Fas apoptotic inhibitory molecule (FAIM) in Chlorocebus sabaeus [A0A0D9RFD9]

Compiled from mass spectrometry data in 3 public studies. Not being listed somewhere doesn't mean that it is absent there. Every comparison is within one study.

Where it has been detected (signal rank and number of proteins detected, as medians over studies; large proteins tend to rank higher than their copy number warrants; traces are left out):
- Vero E6 cells (Chlorocebus sabaeus with Severe acute respiratory syndrome coronavirus 2); no. 3100 of 5200 (2 studies, 2900 to 3200)
- Vero E6 cells; no. 3500 of 6100 (1 study)
- COS-7 cells; no. 4300 of 7900 (1 study)